# eif1a, Translation initiation factor 1A in Methanococcus maripaludis

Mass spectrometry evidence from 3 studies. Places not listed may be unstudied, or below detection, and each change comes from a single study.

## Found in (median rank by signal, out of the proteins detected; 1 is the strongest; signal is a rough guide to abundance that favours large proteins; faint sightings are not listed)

cultured cells (Methanococcus maripaludis with Desulfovibrio vulgaris)	no. 460 of 3000 (1 study)
cultured cells	no. 300 of 730 (3 studies, 140 to 360)

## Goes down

HR2 coculture sample 1000 vs ancestral coculture — syntrophic coculture of Methanococcus maripaludis and Desulfovibrio vulgaris — 2.3-fold (n=5)